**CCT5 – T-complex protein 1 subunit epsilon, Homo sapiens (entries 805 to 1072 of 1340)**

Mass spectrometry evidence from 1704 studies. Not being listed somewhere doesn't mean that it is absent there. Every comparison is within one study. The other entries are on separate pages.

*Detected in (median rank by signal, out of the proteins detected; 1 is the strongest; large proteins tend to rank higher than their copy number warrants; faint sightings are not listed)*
tumor interstitial fluid — rank 530 of 2200 (1 study)
spinal cord — rank 320 of 820 (1 study)
mural thrombus — rank 470 of 1700 (1 study)
iPSC-derived skeletal muscle cells — rank 390 of 1200 (1 study)
tubulointerstitium — rank 410 of 1300 (1 study)
substantia nigra — rank 650 of 3200 (4 studies, 180 to 910)
PEO1 cells — rank 910 of 6300 (1 study)
striatum — rank 330 of 840 (1 study)
leukocytes — rank 340 of 880 (1 study)
sonicate fluid — rank 600 of 2700 (1 study)
mammary gland — rank 360 of 950 (1 study)
amniotic fluid cells — rank 600 of 2700 (1 study)
prostate — rank 580 of 2500 (3 studies, 250 to 960)
right atrial appendage — rank 730 of 3900 (1 study)
olfactory mucosa — rank 670 of 3300 (1 study)
brain parenchyma — rank 280 of 570 (1 study)
occipital cortex — rank 720 of 3800 (1 study)
spleen — rank 680 of 3200 (1 study)
vestibular schwannoma — rank 280 of 530 (1 study)
fibroblastic foci — rank 530 of 2000 (2 studies, 400 to 660)
tear fluid — rank 620 of 2700 (6 studies, 180 to 720)
ovary — rank 720 of 3600 (2 studies, 400 to 1000)
iPSC-derived neural stem cells (Homo sapiens with Dengue virus) — rank 470 of 1500 (1 study)
infrarenal aorta — rank 590 of 2300 (1 study)
stratum corneum — rank 720 of 3500 (1 study)
small intestine epithelium — rank 370 of 890 (1 study)
trigeminal ganglion — rank 590 of 2300 (1 study)
tonsil — rank 870 of 5000 (1 study)
dermis — rank 590 of 2300 (3 studies, 360 to 1000)
pancreatic tumor stroma — rank 550 of 1900 (1 study)
subcutaneous adipose tissue — rank 700 of 3100 (4 studies, 360 to 800)
amnion — rank 580 of 2100 (1 study)
colorectal adenoma — rank 910 of 5200 (2 studies, 880 to 950)
visceral adipose tissue — rank 600 of 2300 (3 studies, 380 to 610)
proximal colon — rank 500 of 1600 (1 study)
distal colon — rank 510 of 1600 (1 study)
glomeruli — rank 800 of 3800 (2 studies, 450 to 1100)
temporal lobe — rank 800 of 3800 (1 study)
pancreatic stroma — rank 580 of 2000 (1 study)
subplate — rank 380 of 830 (1 study)
parietal cortex — rank 800 of 3700 (1 study)
placenta — rank 520 of 1600 (3 studies, 280 to 940)
aortic valve — rank 820 of 3800 (1 study)
iPSC-derived neural stem cells — rank 510 of 1500 (1 study)
medulla oblongata — rank 720 of 2900 (1 study)
iPSC-derived neural stem cells (Homo sapiens with Zika virus) — rank 520 of 1500 (1 study)
muscle-tendon tissue — rank 740 of 3000 (1 study)
stem cell-derived islets — rank 950 of 4700 (1 study)
gingival crevicular fluid (Homo sapiens with microbial community) — rank 690 of 2500 (1 study)
endometrial organoids — rank 450 of 1100 (1 study)
neural retina — rank 400 of 810 (1 study)
cardiac microtissue — rank 800 of 3300 (1 study)
epithelium overlying fibroblastic foci — rank 700 of 2500 (1 study)
hepatic progenitor cells — rank 820 of 3400 (1 study)
terminal ileum — rank 560 of 1500 (1 study)
bile — rank 640 of 2000 (2 studies, 450 to 830)
thrombus — rank 600 of 1800 (2 studies, 370 to 830)
glomerulus — rank 610 of 1800 (5 studies, 390 to 980)
myocardium — rank 760 of 2800 (1 study)
uterosacral ligament — rank 430 of 870 (1 study)
lymph node — rank 650 of 2000 (1 study)
cultured adipocytes — rank 1100 of 6000 (1 study)
outer annulus fibrosus — rank 560 of 1500 (1 study)
dental pulp — rank 430 of 870 (1 study)
interventricular septum — rank 1100 of 5400 (1 study)
CHP-212 cells — rank 660 of 1900 (1 study)
right ventricle myocardium — rank 770 of 2600 (1 study)
NP/inner annulus fibrosus — rank 480 of 990 (1 study)
hepatocyte-like cells — rank 870 of 3300 (1 study)
teratoma — rank 890 of 3400 (1 study)
MNT-1 cells — rank 1200 of 5800 (2 studies, 330 to 2100)
skeletal muscle fibers — rank 730 of 2200 (7 studies, 480 to 1700)
skeletal muscle — rank 740 of 2100 (16 studies, middle half 580 to 1100)
intestine — rank 780 of 2400 (2 studies, 500 to 1100)
epiretinal membrane — rank 550 of 1200 (1 study)
surgical drain fluid — rank 680 of 1700 (1 study)
temporal artery — rank 1100 of 4200 (1 study)
lung alveoli — rank 680 of 1700 (1 study)
anus — rank 840 of 2600 (1 study)
lung airway cells — rank 650 of 1500 (1 study)
endometrium — rank 1100 of 4000 (1 study)
left ventricle myocardium — rank 880 of 2700 (2 studies, 630 to 1100)
drain fluid — rank 650 of 1500 (1 study)
thyroid — rank 740 of 1900 (3 studies, 690 to 940)
intermediate monocytes — rank 1100 of 4100 (1 study)
duodenum — rank 620 of 1300 (2 studies, 620 to 630)
alveoli — rank 640 of 1400 (1 study)
nasal secretions — rank 640 of 1400 (1 study)
occipital artery — rank 1100 of 4200 (1 study)
breast lobules — rank 520 of 900 (1 study)
semen — rank 490 of 720 (1 study)
femoral artery — rank 1100 of 3600 (1 study)
melanoma tumor — rank 960 of 2700 (1 study)
follicular fluid — rank 580 of 980 (1 study)
heart left ventricle — rank 1000 of 3100 (5 studies, 200 to 1400)
mature scar — rank 710 of 1400 (1 study)
heart — rank 1000 of 2800 (5 studies, 400 to 1300)
kidney tubules — rank 1400 of 5000 (1 study)
ileal surface epithelium — rank 660 of 1100 (1 study)
tear fluid and conjunctival cells — rank 680 of 1100 (1 study)
sputum — rank 970 of 2200 (2 studies, 550 to 1400)
appendix — rank 950 of 2000 (1 study)
type 1 skeletal muscle fibers — rank 980 of 1900 (1 study)
saliva (microbial community with Homo sapiens) — rank 770 of 1100 (1 study)
bronchoalveolar lavage fluid — rank 1000 of 2000 (3 studies, 650 to 1200)
intracellular in epithelial cells (Pseudomonas aeruginosa with Homo sapiens) — rank 1600 of 4200 (1 study)
type 2 skeletal muscle fibers — rank 1100 of 1900 (1 study)
oral squamous cell carcinoma tissue — rank 1000 of 1700 (1 study)
soleus muscle — rank 1900 of 4700 (2 studies, 720 to 3100)
premotor cortex — rank 1800 of 3700 (1 study)

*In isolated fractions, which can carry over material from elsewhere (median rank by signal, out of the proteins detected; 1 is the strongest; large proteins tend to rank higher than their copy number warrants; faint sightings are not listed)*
K562 cells, NP-40-soluble fraction — rank 26 of 5400 (1 study)
HEK293T cells, microsomes — rank 54 of 6400 (1 study)
K562 cells, lysosomal insoluble fraction — rank 44 of 3600 (1 study)
HEK293 cells, soluble fraction — rank 50 of 4300 (1 study)
HEK293F cells, cytoplasm — rank 62 of 5700 (1 study)
MT-2 cells, culture medium (Homo sapiens with human T-lymphotropic virus 1) — rank 24 of 830 (1 study)
HCT116 cells, cytoplasm — rank 46 of 3000 (2 studies, 36 to 56)
Expi293F cells, extracellular vesicles — rank 48 of 2900 (1 study)
Huh7 cells, cytoplasm — rank 68 of 5700 (1 study)
MIHA cells, extracellular vesicles — rank 39 of 1800 (1 study)
MOLM-13 cells, mitochondria — rank 45 of 2100 (1 study)
HEK293 cells, cytosol — rank 47 of 2200 (2 studies, 41 to 53)
MHCCLM3 cells, extracellular vesicles — rank 40 of 1500 (1 study)
fibroblasts, organelles — rank 85 of 6700 (1 study)
C-33 A cells, cytoplasm — rank 50 of 2300 (1 study)
fibroblasts, organelles (Homo sapiens with Murine respirovirus) — rank 89 of 6700 (1 study)
fibroblasts, cytosol — rank 87 of 6100 (1 study)
HEK293F cells, cytosol — rank 63 of 2900 (1 study)
fibroblasts, cytosol (Homo sapiens with Murine respirovirus) — rank 91 of 5900 (1 study)
MHCC97L cells, extracellular vesicles — rank 46 of 1500 (1 study)
NGP cells, plasma membrane — rank 93 of 5500 (1 study)
U937 cells, culture medium — rank 58 of 2100 (1 study)
MIA PaCa-2 cells, membranes — rank 62 of 2300 (1 study)
lung cancer cell lines, culture medium — rank 87 of 4100 (1 study)
iPSC-derived cortical neurons, insoluble fraction — rank 84 of 3200 (1 study)
colorectal cancer cell lines, culture medium — rank 95 of 4100 (1 study)
Jurkat cells, extracellular vesicles — rank 82 of 3100 (2 studies, 66 to 99)
primary NK cells, extracellular vesicles — rank 63 of 1700 (1 study)
fetal cortex cerebroids, soluble ECM fraction — rank 81 of 2800 (1 study)
fetal cortex cerebroids, cellular CHAPS-soluble fraction — rank 81 of 2700 (1 study)
NCI-H2081 cells, culture medium — rank 60 of 1400 (1 study)
KM12L4a cells, culture medium — rank 85 of 2700 (1 study)
OE21 cells, culture medium — rank 57 of 1200 (1 study)
MOLM-14 cells, extracellular vesicles — rank 91 of 2800 (1 study)
K562 cells, lysosomes — rank 110 of 3700 (1 study)
naive pluripotent stem cells, chromatin — rank 140 of 5600 (1 study)
NCI-H358 cells in decellularized lung scaffold, extracellular matrix extract (Homo sapiens with Rattus norvegicus) — rank 98 of 3000 (1 study)
HEK293T cells, gel filtration complex fractions — rank 79 of 1500 (1 study)
fibroblasts, mitochondria — rank 98 of 2300 (1 study)
H1703 cells, culture medium — rank 67 of 1100 (1 study)
LoVo cells, extracellular vesicles — rank 90 of 2000 (1 study)
brain microvascular endothelial cells, extracellular vesicles (Homo sapiens with Escherichia coli) — rank 74 of 1200 (1 study)
kidney organoids, cellular fraction — rank 140 of 4100 (1 study)
HEK293T cells, FUS droplets — rank 100 of 2400 (1 study)
PANC-1 cells, extracellular vesicles — rank 110 of 2500 (1 study)
KE-37 cells, centrosomes — rank 120 of 3000 (1 study)
cerebral cortex, synaptoneurosomes — rank 170 of 5400 (1 study)
SUIT-2 cells, culture medium — rank 99 of 1900 (1 study)
HIPEC cells, extracellular vesicles (Homo sapiens with Human betaherpesvirus 5) — rank 110 of 2300 (1 study)
H522 cells, culture medium — rank 83 of 1300 (1 study)
HCT116 cells, extracellular vesicles — rank 100 of 1800 (1 study)
SK-OV-3 cells, extracellular vesicles — rank 82 of 1200 (1 study)
brain microvascular endothelial cells, culture medium — rank 99 of 1700 (1 study)
HCC4018 cells, culture medium — rank 93 of 1500 (1 study)
iPSC-derived astrocytes, culture medium — rank 140 of 3100 (1 study)
cancer-associated fibroblasts, culture medium — rank 160 of 4100 (1 study)
MIA PaCa-2 cells, culture medium — rank 130 of 2600 (2 studies, 130 to 140)
red blood cells, membranes — rank 88 of 1100 (1 study)
HUVEC, culture medium — rank 150 of 3100 (1 study)
retina, extracellular vesicles — rank 98 of 1300 (1 study)
vascular smooth muscle cells, extracellular vesicles — rank 130 of 2300 (2 studies, 84 to 180)
MEG-01 cells, secretome — rank 130 of 2300 (1 study)
HCT116 cells, culture medium — rank 140 of 2400 (2 studies, 88 to 180)
BxPC-3 cells, extracellular vesicles — rank 170 of 3600 (2 studies, 93 to 250)
MDA-MB-231 cells, culture medium — rank 150 of 2800 (2 studies, 110 to 200)
PC-3 cells, membranes — rank 190 of 4600 (1 study)
MDA-MB-231 cells, membranes — rank 190 of 4300 (1 study)
Huh7 cells, culture medium — rank 110 of 1400 (1 study)
NB-EBC1 cells, plasma membrane — rank 210 of 5000 (1 study)
cancer-associated myofibroblasts, culture medium — rank 94 of 1000 (1 study)
K562 cells, extracellular vesicles — rank 120 of 1700 (2 studies, 60 to 190)
PLB-985 cells, extracellular vesicles (Homo sapiens with Aspergillus fumigatus) — rank 120 of 1500 (1 study)
RKO cells, culture medium — rank 140 of 2200 (1 study)
SiHa cells, cytoplasm — rank 140 of 2200 (1 study)
iPSC-derived motor neurons, synaptosomes — rank 180 of 3300 (1 study)
LN-308 cells, culture medium — rank 100 of 1100 (1 study)
MDA-MB-231 cells, nucleus — rank 210 of 4600 (1 study)
PLB-985 cells, extracellular vesicles — rank 120 of 1500 (1 study)
HIPEC cells, extracellular vesicles — rank 150 of 2200 (1 study)
LAPC-4 cells, extracellular vesicles — rank 240 of 5600 (1 study)
spinal cord, synaptoneurosomes — rank 240 of 5500 (1 study)
HEK293 cells, culture medium — rank 140 of 1900 (2 studies, 89 to 190)
MDA-MB-231 cells, sheddome supernatant — rank 150 of 2100 (1 study)
fetal cortex cerebroids, insoluble extracellular matrix fraction — rank 170 of 2500 (1 study)
BLaER1 cells, chromatin — rank 230 of 4800 (1 study)
pancreatic stellate cells, culture medium — rank 160 of 2100 (1 study)
DiFi cells, extracellular nanoparticles — rank 120 of 1300 (1 study)
pancreatic cancer cell lines, culture medium — rank 180 of 2900 (2 studies, 80 to 290)
HCT116 cells, membranes — rank 190 of 3100 (2 studies, 73 to 300)
pancreatic cancer cell lines, cell surface — rank 200 of 3600 (1 study)
CD4+ T cells, extracellular vesicles — rank 110 of 1000 (1 study)
AGS cells, extracellular vesicles — rank 130 of 1400 (1 study)
U2OS cells, mitochondria-enriched membranes — rank 220 of 3900 (1 study)
SW1573 cells, culture medium — rank 110 of 970 (1 study)
iPSC-derived astrocytes, extracellular vesicles — rank 210 of 3600 (1 study)
virions (Human betaherpesvirus 5 with Homo sapiens) — rank 170 of 2300 (2 studies, 150 to 190)
IMR-90 cells, insoluble fraction — rank 300 of 7300 (1 study)
HUVEC, extracellular matrix deposit — rank 150 of 1700 (1 study)
fibroblasts, nucleus — rank 300 of 6600 (1 study)
fibroblasts, nucleus (Homo sapiens with Murine respirovirus) — rank 300 of 6600 (1 study)
RL95-2 cells, extracellular vesicles — rank 140 of 1400 (1 study)
HT-29 cells, extracellular vesicles — rank 180 of 2300 (1 study)
BEAS-2B cells, cytoplasm — rank 230 of 3800 (1 study)
IMR-5 cells, plasma membrane — rank 250 of 4500 (1 study)
engineered vascular tissue, ECM-enriched extract (guanidine) — rank 330 of 7800 (1 study)
MDA-MB-468 cells, culture medium — rank 190 of 2400 (1 study)
MCF-7 cells, extracellular vesicles — rank 170 of 2000 (4 studies, 75 to 250)
breast fibroblasts, extracellular vesicles — rank 130 of 1100 (1 study)
iPSC-derived astrocytes, extracellular vesicles (Homo sapiens with JC polyomavirus) — rank 230 of 3600 (1 study)
HEK293T cells, culture medium — rank 150 of 1600 (1 study)
MT-2 cells, extracellular vesicles (Homo sapiens with human T-lymphotropic virus 1) — rank 93 of 570 (1 study)
appendix, lysosome-enriched fraction — rank 180 of 2100 (1 study)
NBL-S cells, plasma membrane — rank 270 of 4800 (1 study)
RPE1 cells, chromatin — rank 270 of 4600 (1 study)
LoVo cells, culture medium — rank 180 of 2100 (1 study)
H1975 cells, culture medium — rank 140 of 1200 (1 study)
seminal plasma, extracellular vesicles — rank 190 of 2200 (1 study)
pancreatic cancer cell lines, nucleus — rank 220 of 2800 (1 study)
HPDE cells, culture medium — rank 180 of 2000 (1 study)
Capan-2 cells, culture medium — rank 98 of 560 (1 study)
kidney organoids, extracellular matrix — rank 250 of 3500 (1 study)
IGR37 cells, insoluble secretome fraction — rank 85 of 420 (1 study)
BxPC-3 cells, extracellular vesicles (Homo sapiens with Rattus norvegicus) — rank 130 of 960 (1 study)
HD-MB03 cells, nucleus — rank 200 of 2200 (1 study)
JEG-3 cells, extracellular vesicles (Homo sapiens with Zika virus) — rank 170 of 1600 (1 study)
angular gyrus, Sarkosyl-soluble fraction — rank 270 of 4000 (1 study)
SW480 cells, extracellular vesicles — rank 170 of 1600 (2 studies, 100 to 240)
T128 cells, cell surface — rank 220 of 2800 (1 study)
Jurkat cells, SMA-resistant membranes — rank 170 of 1500 (1 study)
apoptotic bodies, extracellular vesicles — rank 200 of 2200 (1 study)
pancreatic cancer cells, culture medium — rank 160 of 1300 (1 study)
HBEC34-KT cells, culture medium — rank 160 of 1400 (1 study)
HS-5 cells, culture medium — rank 190 of 1900 (1 study)
AGS cells, extracellular vesicles (Homo sapiens with Helicobacter pylori) — rank 180 of 1600 (1 study)
frontal cortex, extracellular matrix — rank 130 of 900 (1 study)
LNCaP cells, extracellular vesicles — rank 280 of 3800 (1 study)
cerebral cortex, microvessels — rank 350 of 6100 (1 study)
iPSC-derived cardiac fibroblast matrix, decellularized extracellular matrix — rank 340 of 5700 (1 study)
KG-1a cells, SMA-resistant membranes — rank 230 of 2700 (1 study)
substantia nigra pars compacta, neuromelanin granules — rank 160 of 1200 (1 study)
IMR-90 cells, lysosomes — rank 160 of 1300 (1 study)
16HBE14o- cells, microvesicles — rank 280 of 3800 (1 study)
pancreatic ductal adenocarcinoma cells, secretome — rank 260 of 3100 (1 study)
cerebral cortex, synaptosomes — rank 140 of 840 (1 study)
frontal cortex, aggregate-depleted supernatant — rank 180 of 1500 (1 study)
IMR-90 cells, soluble fraction — rank 400 of 7100 (1 study)
COLO 205 cells, extracellular vesicles — rank 220 of 2100 (1 study)
H1650 cells, culture medium — rank 130 of 730 (1 study)
brain microvascular endothelial cells, extracellular vesicles — rank 190 of 1500 (3 studies, 110 to 280)
HT-1197 cells, amyloid fraction — rank 190 of 1500 (1 study)
middle frontal gyrus, membranes — rank 200 of 1700 (1 study)
glioblastoma cells, culture medium — rank 240 of 2300 (2 studies, 180 to 300)
BxPC-3 cells, culture medium — rank 250 of 2600 (1 study)
trophectoderm stem cells, extracellular vesicles — rank 240 of 2300 (1 study)
Ewing sarcoma xenograft tumors, plasma membrane (Homo sapiens with Mus musculus) — rank 210 of 1800 (1 study)
H2228 cells, culture medium — rank 180 of 1300 (1 study)
MDA-MB-231 cells, cell surface — rank 110 of 450 (1 study)
PANC-1 cells, culture medium — rank 240 of 2200 (2 studies, 110 to 370)